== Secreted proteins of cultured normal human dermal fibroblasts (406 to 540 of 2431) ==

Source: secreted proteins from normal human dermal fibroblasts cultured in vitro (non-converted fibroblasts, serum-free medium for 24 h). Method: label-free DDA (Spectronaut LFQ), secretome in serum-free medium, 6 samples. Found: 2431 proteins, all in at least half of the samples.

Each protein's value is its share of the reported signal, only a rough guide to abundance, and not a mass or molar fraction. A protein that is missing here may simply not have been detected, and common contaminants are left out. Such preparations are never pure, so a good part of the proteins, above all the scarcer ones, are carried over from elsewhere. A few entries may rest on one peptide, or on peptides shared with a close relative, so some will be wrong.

{"gene": "PDCD5", "share (%)": 0.046}
{"gene": "FAP", "share (%)": 0.046}
{"gene": "MYL12B/MYL12A", "share (%)": 0.046}
{"gene": "BLMH", "share (%)": 0.046}
{"gene": "MVP", "share (%)": 0.046}
{"gene": "PCMT1", "share (%)": 0.045}
{"gene": "TP53I3", "share (%)": 0.045}
{"gene": "RARS1", "share (%)": 0.045}
{"gene": "NUTF2", "share (%)": 0.045}
{"gene": "FASN", "share (%)": 0.045}
{"gene": "ACTR2", "share (%)": 0.045}
{"gene": "SGSH", "share (%)": 0.045}
{"gene": "CTTN", "share (%)": 0.045}
{"gene": "SCPEP1", "share (%)": 0.045}
{"gene": "LOXL2", "share (%)": 0.045}
{"gene": "CCT6A", "share (%)": 0.045}
{"gene": "MAN1A1", "share (%)": 0.045}
{"gene": "PGLS", "share (%)": 0.045}
{"gene": "PYGB", "share (%)": 0.045}
{"gene": "KPNB1", "share (%)": 0.045}
{"gene": "SUGT1", "share (%)": 0.044}
{"gene": "PAICS", "share (%)": 0.044}
{"gene": "ARMT1", "share (%)": 0.044}
{"gene": "PSG9", "share (%)": 0.044}
{"gene": "SMPDL3A", "share (%)": 0.044}
{"gene": "PAMR1", "share (%)": 0.044}
{"gene": "CLTA", "share (%)": 0.044}
{"gene": "ARSA", "share (%)": 0.043}
{"gene": "FAM3C", "share (%)": 0.043}
{"gene": "PLIN3", "share (%)": 0.043}
{"gene": "TPD52L2", "share (%)": 0.043}
{"gene": "RPLP0", "share (%)": 0.043}
{"gene": "B4GALT1", "share (%)": 0.043}
{"gene": "ERO1A", "share (%)": 0.042}
{"gene": "GBA1", "share (%)": 0.042}
{"gene": "GAS6", "share (%)": 0.042}
{"gene": "ERP29", "share (%)": 0.042}
{"gene": "ACTR10", "share (%)": 0.042}
{"gene": "MAPK1", "share (%)": 0.042}
{"gene": "CHI3L1", "share (%)": 0.042}
{"gene": "DPP3", "share (%)": 0.041}
{"gene": "CACYBP", "share (%)": 0.041}
{"gene": "CKB", "share (%)": 0.041}
{"gene": "RPS12", "share (%)": 0.041}
{"gene": "ATP6AP2", "share (%)": 0.041}
{"gene": "ADH5", "share (%)": 0.041}
{"gene": "KPNA3", "share (%)": 0.041}
{"gene": "CAMK2D", "share (%)": 0.041}
{"gene": "EIF4A1", "share (%)": 0.041}
{"gene": "DUSP3", "share (%)": 0.04}
{"gene": "GPNMB", "share (%)": 0.04}
{"gene": "ACAN", "share (%)": 0.04}
{"gene": "CAPZB", "share (%)": 0.04}
{"gene": "VASP", "share (%)": 0.04}
{"gene": "PRCP", "share (%)": 0.04}
{"gene": "QPCT", "share (%)": 0.04}
{"gene": "MANF", "share (%)": 0.04}
{"gene": "REXO2", "share (%)": 0.04}
{"gene": "STIP1", "share (%)": 0.039}
{"gene": "A0A1W2PNV4", "share (%)": 0.039}
{"gene": "RPS21", "share (%)": 0.039}
{"gene": "PSMA2", "share (%)": 0.039}
{"gene": "PRPS1", "share (%)": 0.039}
{"gene": "CBR1", "share (%)": 0.039}
{"gene": "RPS20", "share (%)": 0.039}
{"gene": "S100A16", "share (%)": 0.039}
{"gene": "RPS9", "share (%)": 0.039}
{"gene": "THOP1", "share (%)": 0.039}
{"gene": "OAF", "share (%)": 0.039}
{"gene": "ANXA11", "share (%)": 0.039}
{"gene": "RANBP1", "share (%)": 0.039}
{"gene": "MAN2B1", "share (%)": 0.039}
{"gene": "GSS", "share (%)": 0.038}
{"gene": "NPEPPS", "share (%)": 0.038}
{"gene": "ANGPTL2", "share (%)": 0.038}
{"gene": "ARHGAP1", "share (%)": 0.038}
{"gene": "MYDGF", "share (%)": 0.038}
{"gene": "SIL1", "share (%)": 0.038}
{"gene": "PSMD13", "share (%)": 0.038}
{"gene": "ARSB", "share (%)": 0.038}
{"gene": "HMOX1", "share (%)": 0.038}
{"gene": "NTM", "share (%)": 0.038}
{"gene": "TMSB10", "share (%)": 0.038}
{"gene": "ATIC", "share (%)": 0.038}
{"gene": "ABHD14B", "share (%)": 0.037}
{"gene": "UBA1", "share (%)": 0.037}
{"gene": "MME", "share (%)": 0.037}
{"gene": "MYL9", "share (%)": 0.037}
{"gene": "LRRC15", "share (%)": 0.037}
{"gene": "CAPG", "share (%)": 0.037}
{"gene": "MINPP1", "share (%)": 0.037}
{"gene": "BASP1", "share (%)": 0.037}
{"gene": "SDCBP", "share (%)": 0.037}
{"gene": "RPL12", "share (%)": 0.036}
{"gene": "RPS3", "share (%)": 0.036}
{"gene": "SEC23IP", "share (%)": 0.036}
{"gene": "LAMA2", "share (%)": 0.036}
{"gene": "TUBB2A", "share (%)": 0.036}
{"gene": "ATP1B3", "share (%)": 0.035}
{"gene": "FSCN1", "share (%)": 0.035}
{"gene": "WARS1", "share (%)": 0.035}
{"gene": "MTPN", "share (%)": 0.035}
{"gene": "ENO2", "share (%)": 0.035}
{"gene": "CNN2", "share (%)": 0.035}
{"gene": "TBCA", "share (%)": 0.035}
{"gene": "DPYSL3", "share (%)": 0.035}
{"gene": "ENG", "share (%)": 0.035}
{"gene": "GRB2", "share (%)": 0.035}
{"gene": "EZR", "share (%)": 0.035}
{"gene": "CD59", "share (%)": 0.035}
{"gene": "MMP19", "share (%)": 0.035}
{"gene": "EFNB1", "share (%)": 0.035}
{"gene": "RGMB", "share (%)": 0.034}
{"gene": "RPL17", "share (%)": 0.034}
{"gene": "RBBP7", "share (%)": 0.034}
{"gene": "TWF2", "share (%)": 0.034}
{"gene": "C3", "share (%)": 0.034}
{"gene": "PRSS23", "share (%)": 0.034}
{"gene": "AK1", "share (%)": 0.034}
{"gene": "H3C1/H3-3A/H3-4/…", "share (%)": 0.034}
{"gene": "PEPD", "share (%)": 0.034}
{"gene": "DDX39B", "share (%)": 0.034}
{"gene": "CREG1", "share (%)": 0.033}
{"gene": "SND1", "share (%)": 0.033}
{"gene": "UFM1", "share (%)": 0.033}
{"gene": "CRTAP", "share (%)": 0.033}
{"gene": "IDH1", "share (%)": 0.033}
{"gene": "PAPPA", "share (%)": 0.033}
{"gene": "MAP1A", "share (%)": 0.033}
{"gene": "SH3BGRL", "share (%)": 0.033}
{"gene": "RPS19", "share (%)": 0.033}
{"gene": "PLA2G15", "share (%)": 0.033}
{"gene": "PTPN11", "share (%)": 0.033}
{"gene": "HLA-A", "share (%)": 0.033}
{"gene": "PYGL", "share (%)": 0.033}